Title: Protein abundance in human A549 cells infected with influenza A virus PR8 (rows 1–267 of 4553)

A549 human lung adenocarcinoma cells were infected with a recombinant influenza A/PR/8/34 (H1N1) virus carrying its wild-type NS1 protein, at a multiplicity of infection of 3. They were harvested 24 hours later. The wild-type PR8 NS1 has serine 103 and isoleucine 106, and glycine 184. It is usually described as unable to bind the host polyadenylation factor CPSF4, but this study found that it binds CPSF4 weakly. That binding is enough to alter host mRNA polyadenylation but not to cause host shutoff. Whole-cell lysates were analysed by label-free mass spectrometry, with viral protein sequences added to the search database.

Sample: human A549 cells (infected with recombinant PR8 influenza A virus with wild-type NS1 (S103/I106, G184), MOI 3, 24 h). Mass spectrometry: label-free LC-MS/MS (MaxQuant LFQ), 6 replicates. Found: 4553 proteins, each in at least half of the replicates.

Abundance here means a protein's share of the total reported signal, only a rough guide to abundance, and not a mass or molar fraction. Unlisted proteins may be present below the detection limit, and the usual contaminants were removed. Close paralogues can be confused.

rank	gene name	matched species	amount (%)
1	NP	Influenza A virus	1.6
2	PLEC	Homo sapiens	1.3
3	ACTG1	Homo sapiens	1.2
4	NS	Influenza A virus	1.2
5	AKR1B10	Homo sapiens	1.1
6	KRT18	Homo sapiens	0.98
7	FLNA	Homo sapiens	0.96
8	KRT8	Homo sapiens	0.95
9	ALDH1A1	Homo sapiens	0.95
10	M	Influenza A virus	0.88
11	ANXA2	Homo sapiens	0.84
12	PKM	Homo sapiens	0.74
13	FLNB	Homo sapiens	0.7
14	EEF1A1	Homo sapiens	0.64
15	H3C15/H3C1	Homo sapiens	0.59
16	HSP90AB1	Homo sapiens	0.58
17	MYH9	Homo sapiens	0.57
18	TKT	Homo sapiens	0.56
19	ACTN4	Homo sapiens	0.56
20	G6PD	Homo sapiens	0.55
21	AHNAK	Homo sapiens	0.53
22	VIM	Homo sapiens	0.5
23	LDHA	Homo sapiens	0.5
24	HSPD1	Homo sapiens	0.48
25	H4C1	Homo sapiens	0.46
26	ANXA1	Homo sapiens	0.43
27	AKR1C3	Homo sapiens	0.43
28	TUBA1B	Homo sapiens	0.42
29	EEF2	Homo sapiens	0.41
30	PGD	Homo sapiens	0.4
31	H1-3	Homo sapiens	0.39
32	KRT7	Homo sapiens	0.39
33	LMNA	Homo sapiens	0.38
34	LDHB	Homo sapiens	0.37
35	ENO1	Homo sapiens	0.37
36	ACLY	Homo sapiens	0.36
37	EZR	Homo sapiens	0.36
38	AKR1B1	Homo sapiens	0.35
39	PGK1	Homo sapiens	0.35
40	HNRNPA1	Homo sapiens	0.34
41	DYNC1H1	Homo sapiens	0.34
42	NME2	Homo sapiens	0.34
43	SPTAN1	Homo sapiens	0.34
44	HA	Influenza A virus	0.33
45	ALDOA	Homo sapiens	0.32
46	HNRNPA2B1	Homo sapiens	0.32
47	UGDH	Homo sapiens	0.32
48	CPS1	Homo sapiens	0.31
49	GPI	Homo sapiens	0.3
50	HSP90B1	Homo sapiens	0.3
51	HSP90AA1	Homo sapiens	0.3
52	CLTC	Homo sapiens	0.3
53	HSPA5	Homo sapiens	0.29
54	NQO1	Homo sapiens	0.28
55	ATP5F1A	Homo sapiens	0.28
56	NCL	Homo sapiens	0.28
57	VCP	Homo sapiens	0.27
58	SPTBN1	Homo sapiens	0.26
59	PB2	Influenza A virus	0.26
60	PPIA	Homo sapiens	0.26
61	H2BC4/H2BC15/H2BC5	Homo sapiens	0.26
62	SLC3A2	Homo sapiens	0.26
63	RPS4X	Homo sapiens	0.25
64	FASN	Homo sapiens	0.25
65	HSPA8	Homo sapiens	0.25
66	HNRNPU	Homo sapiens	0.24
67	VCL	Homo sapiens	0.24
68	P4HB	Homo sapiens	0.24
69	GAPDH	Homo sapiens	0.24
70	PRKDC	Homo sapiens	0.24
71	HSPA9	Homo sapiens	0.24
72	EIF4A1	Homo sapiens	0.24
73	RPS3	Homo sapiens	0.23
74	RPL6	Homo sapiens	0.23
75	NPM1	Homo sapiens	0.23
76	XRCC5	Homo sapiens	0.21
77	ANXA5	Homo sapiens	0.21
78	ALDH3A1	Homo sapiens	0.21
79	CFL1	Homo sapiens	0.2
80	PRDX1	Homo sapiens	0.2
81	PABPC1/PABPC3	Homo sapiens	0.2
82	SLC25A5	Homo sapiens	0.2
83	HSPA1A/HSPA1B	Homo sapiens	0.2
84	CCT2	Homo sapiens	0.2
85	TXN	Homo sapiens	0.2
86	CCT6A	Homo sapiens	0.2
87	MSN	Homo sapiens	0.2
88	TLN1	Homo sapiens	0.19
89	PFKP	Homo sapiens	0.19
90	RAN	Homo sapiens	0.19
91	TALDO1	Homo sapiens	0.19
92	XRCC6	Homo sapiens	0.19
93	RPL3	Homo sapiens	0.19
94	PDIA3	Homo sapiens	0.19
95	ATP5F1B	Homo sapiens	0.19
96	MDH2	Homo sapiens	0.19
97	AHCY	Homo sapiens	0.19
98	CCT8	Homo sapiens	0.18
99	LRPPRC	Homo sapiens	0.18
100	S100A6	Homo sapiens	0.18
101	H2AX	Homo sapiens	0.18
102	RPL8	Homo sapiens	0.18
103	RPL5	Homo sapiens	0.18
104	RPS27A/UBA52	Homo sapiens	0.17
105	GDI2	Homo sapiens	0.17
106	STIP1	Homo sapiens	0.17
107	HSPE1	Homo sapiens	0.17
108	DHX9	Homo sapiens	0.17
109	SFPQ	Homo sapiens	0.17
110	ATIC	Homo sapiens	0.17
111	GANAB	Homo sapiens	0.17
112	EEF1G	Homo sapiens	0.17
113	TUFM	Homo sapiens	0.17
114	IQGAP1	Homo sapiens	0.16
115	NONO	Homo sapiens	0.16
116	RPS18	Homo sapiens	0.16
117	HNRNPM	Homo sapiens	0.16
118	RPL19	Homo sapiens	0.16
119	TPM1	Homo sapiens	0.16
120	RPS3A	Homo sapiens	0.16
121	ANXA4	Homo sapiens	0.16
122	YWHAZ	Homo sapiens	0.16
123	CCT5	Homo sapiens	0.16
124	TXNRD1	Homo sapiens	0.16
125	TCP1	Homo sapiens	0.16
126	HNRNPC	Homo sapiens	0.16
127	RPL13	Homo sapiens	0.16
128	CCT4	Homo sapiens	0.16
129	EIF3A	Homo sapiens	0.16
130	PA	Influenza A virus	0.15
131	DDX5	Homo sapiens	0.15
132	KYNU	Homo sapiens	0.15
133	TPM3	Homo sapiens	0.15
134	CALM3/CALM1/CALM2	Homo sapiens	0.15
135	PPIB	Homo sapiens	0.15
136	CANX	Homo sapiens	0.15
137	EEF1D	Homo sapiens	0.15
138	AKR1C1	Homo sapiens	0.14
139	MYOF	Homo sapiens	0.14
140	HMGB1	Homo sapiens	0.14
141	RPL4	Homo sapiens	0.14
142	PA2G4	Homo sapiens	0.14
143	KPNB1	Homo sapiens	0.14
144	RPS11	Homo sapiens	0.14
145	PFN1	Homo sapiens	0.14
146	TAGLN2	Homo sapiens	0.14
147	TMSB4X	Homo sapiens	0.14
148	RPS2	Homo sapiens	0.13
149	IMMT	Homo sapiens	0.13
150	EPRS1	Homo sapiens	0.13
151	RPL13A	Homo sapiens	0.13
152	RPLP0	Homo sapiens	0.13
153	PGAM1	Homo sapiens	0.13
154	SND1	Homo sapiens	0.13
155	DDX3X	Homo sapiens	0.13
156	TPI1	Homo sapiens	0.13
157	RPS20	Homo sapiens	0.13
158	HSPA4	Homo sapiens	0.13
159	RPL10	Homo sapiens	0.13
160	RPS6	Homo sapiens	0.13
161	RPS16	Homo sapiens	0.13
162	TGM2	Homo sapiens	0.12
163	PTBP1	Homo sapiens	0.12
164	AKR1D1	Homo sapiens	0.12
165	RPSA	Homo sapiens	0.12
166	RPS19	Homo sapiens	0.12
167	BASP1	Homo sapiens	0.12
168	HNRNPK	Homo sapiens	0.12
169	ILF3	Homo sapiens	0.12
170	CCT7	Homo sapiens	0.12
171	DDX21	Homo sapiens	0.12
172	PPP2R1A	Homo sapiens	0.12
173	RPS13	Homo sapiens	0.12
174	ACTN1	Homo sapiens	0.12
175	DPYSL2	Homo sapiens	0.11
176	RPL23A	Homo sapiens	0.11
177	PRDX6	Homo sapiens	0.11
178	UBA1	Homo sapiens	0.11
179	GCN1	Homo sapiens	0.11
180	RPL17	Homo sapiens	0.11
181	CALR	Homo sapiens	0.11
182	MAP1B	Homo sapiens	0.11
183	RPL10A	Homo sapiens	0.11
184	HSPH1	Homo sapiens	0.11
185	RPS7	Homo sapiens	0.11
186	PDCD6IP	Homo sapiens	0.11
187	PHB1	Homo sapiens	0.11
188	CCT3	Homo sapiens	0.11
189	EIF5A	Homo sapiens	0.11
190	RPS25	Homo sapiens	0.11
191	RPL21	Homo sapiens	0.11
192	RPL15	Homo sapiens	0.1
193	RPL18	Homo sapiens	0.1
194	GSTP1	Homo sapiens	0.1
195	RBMX	Homo sapiens	0.1
196	HADHA	Homo sapiens	0.1
197	CAP1	Homo sapiens	0.1
198	FKBP4	Homo sapiens	0.1
199	WDR1	Homo sapiens	0.1
200	PHB2	Homo sapiens	0.099
201	RACK1	Homo sapiens	0.098
202	PARP1	Homo sapiens	0.098
203	HSPB1	Homo sapiens	0.097
204	YWHAE	Homo sapiens	0.097
205	HNRNPA3	Homo sapiens	0.097
206	CAND1	Homo sapiens	0.097
207	PB1	Influenza A virus	0.097
208	AGR2	Homo sapiens	0.097
209	YWHAG	Homo sapiens	0.096
210	S100A4	Homo sapiens	0.096
211	IDH1	Homo sapiens	0.095
212	RPL7A	Homo sapiens	0.094
213	TPT1	Homo sapiens	0.093
214	PYGB	Homo sapiens	0.093
215	FSCN1	Homo sapiens	0.092
216	PLS3	Homo sapiens	0.092
217	DPYSL5	Homo sapiens	0.092
218	RUVBL2	Homo sapiens	0.091
219	PEBP1	Homo sapiens	0.091
220	PPA1	Homo sapiens	0.091
221	SYNCRIP	Homo sapiens	0.09
222	RPS14	Homo sapiens	0.09
223	RPL7	Homo sapiens	0.089
224	RPN1	Homo sapiens	0.088
225	ATP2A2	Homo sapiens	0.087
226	WARS1	Homo sapiens	0.087
227	RPS15A	Homo sapiens	0.087
228	PSMA7	Homo sapiens	0.087
229	PTMA	Homo sapiens	0.087
230	LMNB1	Homo sapiens	0.087
231	YARS1	Homo sapiens	0.086
232	ETFA	Homo sapiens	0.086
233	PSMD2	Homo sapiens	0.086
234	DHX15	Homo sapiens	0.086
235	PTGR1	Homo sapiens	0.085
236	SERPINH1	Homo sapiens	0.085
237	STPG2	Homo sapiens	0.084
238	IMPDH2	Homo sapiens	0.084
239	RPL26	Homo sapiens	0.084
240	MAP4	Homo sapiens	0.083
241	PRMT1	Homo sapiens	0.083
242	AARS1	Homo sapiens	0.082
243	IARS1	Homo sapiens	0.082
244	RARS1	Homo sapiens	0.082
245	PDIA6	Homo sapiens	0.082
246	UCHL1	Homo sapiens	0.082
247	AHNAK2	Homo sapiens	0.082
248	BLVRB	Homo sapiens	0.082
249	CAD	Homo sapiens	0.081
250	GSR	Homo sapiens	0.081
251	NPEPPS	Homo sapiens	0.08
252	HADHB	Homo sapiens	0.08
253	SNRNP200	Homo sapiens	0.08
254	LASP1	Homo sapiens	0.08
255	EIF4B	Homo sapiens	0.08
256	COPA	Homo sapiens	0.08
257	MYL6	Homo sapiens	0.079
258	HNRNPL	Homo sapiens	0.079
259	PSME1	Homo sapiens	0.079
260	RAB1A	Homo sapiens	0.078
261	STAT1	Homo sapiens	0.078
262	SEPTIN9	Homo sapiens	0.078
263	DARS1	Homo sapiens	0.078
264	NAMPT	Homo sapiens	0.078
265	PRPF8	Homo sapiens	0.078
266	RPL35A	Homo sapiens	0.077
267	PSMD11	Homo sapiens	0.077

Several viral proteins rank among the most abundant proteins in the infected cells: nucleoprotein, NS1, matrix protein 1 and hemagglutinin. The host part of the list otherwise resembles uninfected A549 cells, led by cytoskeletal proteins, keratins 8 and 18 and NRF2-regulated enzymes such as AKR1B10 and ALDH1A1.